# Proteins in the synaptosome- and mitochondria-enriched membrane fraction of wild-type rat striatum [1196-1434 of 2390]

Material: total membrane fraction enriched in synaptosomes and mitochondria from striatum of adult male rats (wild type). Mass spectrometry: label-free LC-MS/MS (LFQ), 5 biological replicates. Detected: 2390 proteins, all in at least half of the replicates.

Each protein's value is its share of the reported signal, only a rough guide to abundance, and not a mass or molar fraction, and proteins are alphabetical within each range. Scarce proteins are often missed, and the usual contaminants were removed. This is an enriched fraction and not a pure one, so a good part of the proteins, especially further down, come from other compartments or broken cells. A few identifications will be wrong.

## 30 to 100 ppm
6430548M08Rikl
Abca2 — annotated in: endosome membrane and lysosome
Acsf3
Actr10
Actr3b
Adgrg1 — annotated in: cell membrane and secreted
Adgrl1 — annotated in: cell membrane and cell projection
Adissp — annotated in: secreted
Agfg1 — annotated in: nucleus and cytoplasmic vesicle
Agl
Agpat1
Ahcyl2
Aldh18a1
Anp32b — annotated in: nucleus
Arf5 — annotated in: Golgi and cytoplasm
Arf6 — annotated in: cytoplasm and cytosol
Arfgap1 — annotated in: cytoplasm and Golgi
Arpc5 — annotated in: cytoplasm and cytoskeleton
Arpp19 — annotated in: cytoplasm
Asah1 — annotated in: lysosome and secreted
Bag5
Bcas1 — annotated in: cytoplasm
Bcr — annotated in: postsynaptic density and cell projection
Capza1 — annotated in: cytoplasm and cytoskeleton
Cdh13
Cdipt — annotated in: endoplasmic reticulum and cell membrane
Cdk5 — annotated in: cytoplasm and nucleus
Clip2 — annotated in: cytoplasm and cytoskeleton
Cnksr2 — annotated in: cytoplasm and membrane
Cops2 — annotated in: cytoplasm and nucleus
Cops5
Coro1c
Coro2b
Crk — annotated in: cytoplasm and cell membrane
Cttnbp2 — annotated in: cytoplasm and cell cortex
Cul3 — annotated in: nucleus and Golgi
Cyb5b — annotated in: mitochondrion
Cyth2 — annotated in: cell membrane and cytoplasm
Dad1 — annotated in: endoplasmic reticulum
Dars1 — annotated in: cytoplasm
Dctn3
Ddb1 — annotated in: cytoplasm and nucleus
Ddx3y
Ddx5
Ddx6
Dip2b
Dlgap4 — annotated in: membrane
Dmtn
Dnaja3
Dpp3 — annotated in: cytoplasm
Dtna
Dync1i2 — annotated in: cytoplasm and cytoskeleton
Eci2 — annotated in: peroxisome and mitochondrion
Eea1
Elmod1
Epm2aip1
Etl4
Exoc4 — annotated in: midbody and midbody ring
Exoc8 — annotated in: cytoplasm and perinuclear region
Ezr — annotated in: apical cell membrane and cell projection
Faim2 — annotated in: cell membrane and membrane raft
Fbxo41
Fkbp8 — annotated in: mitochondrion
Flot1 — annotated in: cell membrane and endosome
Fxyd6 — annotated in: cell membrane
Gabbr1 — annotated in: cell membrane and postsynaptic cell membrane
Gabrb2 — annotated in: postsynaptic cell membrane and cell membrane
Gcsh — annotated in: mitochondrion
Ggt7 — annotated in: membrane
Gldc
Glod4 — annotated in: mitochondrion
Glrx3 — annotated in: cytoplasm and cytosol
Gnai3 — annotated in: cytoplasm and cell membrane
Gpd1l
Gria1 — annotated in: cell membrane and endoplasmic reticulum
Grin1 — annotated in: cell membrane and postsynaptic cell membrane
Gstm5 — annotated in: cytoplasm
Hgs — annotated in: cytoplasm and early endosome membrane
Hint3 — annotated in: cytoplasm and nucleus
Hnrnpa3 — annotated in: nucleus
Hpcal1 — annotated in: membrane
Hsd17b8 — annotated in: mitochondrion
Htra2
Inf2
Isoc1
Itgb2
Itgb8
Itm2c — annotated in: lysosome and cell membrane
Itpka — annotated in: cytoplasm and cytoskeleton
Itsn1 — annotated in: endomembrane system and synapse
Kcnd2 — annotated in: cell membrane and cell projection
Kcnma1 — annotated in: cell membrane and endoplasmic reticulum
Kif1a — annotated in: cytoplasm and cytoskeleton
Klc2
Ktn1
Kyat3
Lamtor1 — annotated in: lysosome and late endosome membrane
Lin7a — annotated in: cell membrane and basolateral cell membrane
Lpcat4
Lrrc47
Lrrc59 — annotated in: microsome membrane and endoplasmic reticulum
Lta4h — annotated in: cytoplasm
Manf — annotated in: secreted and endoplasmic reticulum
Mapk10 — annotated in: cytoplasm and membrane
Mapre1 — annotated in: cytoplasm and cytoskeleton
Mat2b
Mcee
Mmut
Mob4 — annotated in: cytoplasm and membrane
Mpst — annotated in: cytoplasm and mitochondrion
Mras — annotated in: cell membrane
Msn — annotated in: cell membrane and cytoplasm
Mt-nd1 — annotated in: mitochondrion
Mtdh — annotated in: endoplasmic reticulum and nucleus
Naxd — annotated in: mitochondrion
Nedd4l
Nf1 — annotated in: nucleus and nucleolus
Nfu1
Nit2 — annotated in: cytoplasm
Nln — annotated in: mitochondrion and cytoplasm
Nlrx1 — annotated in: mitochondrion
Nomo1
Npm1 — annotated in: nucleus and nucleolus
Nptxr — annotated in: membrane
Nt5dc3
Ntrk2 — annotated in: cell membrane and endosome membrane
Nudc — annotated in: cytoplasm and cytoskeleton
Numbl — annotated in: cytoplasm
Olfm1 — annotated in: secreted and synapse
Pa2g4 — annotated in: cytoplasm and nucleus
Paics
Pak2 — annotated in: cytoplasm and nucleus
Palm2
Pdia4 — annotated in: endoplasmic reticulum and melanosome
Pecr — annotated in: peroxisome
Penk — annotated in: secreted and cytoplasmic vesicle
Pgls — annotated in: cytoplasm
Phpt1
Pkp4
Plcl1 — annotated in: cytoplasm
Plgrkt — annotated in: cell membrane
Plppr4 — annotated in: postsynaptic density membrane
Pls3 — annotated in: cytoplasm
Plxna1
Pnpla8 — annotated in: endoplasmic reticulum and microsome membrane
Ppm1h — annotated in: nucleus and cytoplasm
Ppp1r9b — annotated in: cytoplasm and cytoskeleton
Ppp5c — annotated in: nucleus and cytoplasm
Prep — annotated in: cytoplasm
Prkaca — annotated in: cytoplasm and cell membrane
Prkca — annotated in: cytoplasm and cell membrane
Prodh
Prrt1 — annotated in: cell membrane and synapse
Psma2 — annotated in: cytoplasm and nucleus
Psmb4 — annotated in: cytoplasm and nucleus
Psmc1 — annotated in: cytoplasm and nucleus
Psmc2 — annotated in: cytoplasm
Psmc5 — annotated in: cytoplasm and nucleus
Psmd13
Psmd2
Psmd4
Psmd6
Pspc1 — annotated in: nucleus and nucleolus
Ptprd
Ptprn2 — annotated in: cytoplasmic vesicle and secretory vesicle membrane
Rab12 — annotated in: recycling endosome membrane and lysosome
Rab23
Rab35 — annotated in: cell membrane and membrane
Rab39a
Rab5b
Rabl6
Rasal1
Reep1
Rgs9 — annotated in: membrane
Rnh1 — annotated in: cytoplasm and nucleus
Rnpep — annotated in: secreted
Romo1
Rpl17 — annotated in: cytoplasm
Rpl9 — annotated in: cytoplasm
Rps10 — annotated in: cytoplasm and nucleus
Rps15 — annotated in: cytoplasm
Rps18 — annotated in: cytoplasm
Rps23 — annotated in: cytoplasm and cytosol
Rras — annotated in: cell membrane
Sacm1l — annotated in: endoplasmic reticulum and Golgi
Scfd1 — annotated in: cytoplasm and endoplasmic reticulum
Scg2 — annotated in: secreted
Scg5 — annotated in: secreted
Sdr39u1
Sec23a
Serbp1 — annotated in: cytoplasm and nucleus
Set — annotated in: cytoplasm and cytosol
Sh3kbp1 — annotated in: cytoplasm and cytoskeleton
Slc10a4 — annotated in: cell membrane
Slc16a1 — annotated in: cell membrane and basolateral cell membrane
Slc18a2 — annotated in: cytoplasmic vesicle and secretory vesicle
Slc25a20 — annotated in: mitochondrion
Slc2a13 — annotated in: cell membrane
Slc30a9
Slc44a1 — annotated in: cell membrane and mitochondrion
Slc44a2 — annotated in: cell membrane and mitochondrion
Slc7a14
Smap1
Smap2
Sncg — annotated in: cytoplasm and perinuclear region
Sorbs1
Sort1 — annotated in: Golgi and endosome membrane
Srgap3
Sri
Srr
Strap — annotated in: cytoplasm and nucleus
Strn4
Stx7 — annotated in: early endosome membrane
Syn3 — annotated in: cytoplasmic vesicle and secretory vesicle
Syncrip — annotated in: nucleus and nucleoplasm
Tamm41 — annotated in: mitochondrion
Tbc1d10b
Tbcb
Them4 — annotated in: cell membrane and cell projection
Timm8a — annotated in: mitochondrion
Tln1
Tmed10 — annotated in: endoplasmic reticulum and Golgi
Tmem11 — annotated in: mitochondrion
Tmx1
Tomm40l — annotated in: mitochondrion
Trim46 — annotated in: cell projection and axon
Trio — annotated in: cytoplasm and cell projection
Tsg101 — annotated in: cytoplasm and early endosome membrane
Ttc7b
Twf1 — annotated in: cytoplasm and cytoskeleton
Txnrd2 — annotated in: mitochondrion
Uggt1 — annotated in: endoplasmic reticulum
Upf1
Usp9x
Vamp1 — annotated in: cytoplasmic vesicle and secretory vesicle
Vars1
Vcl — annotated in: cell membrane and cell junction
Vps50 — annotated in: recycling endosome and membrane
Wipf3 — annotated in: cytoplasm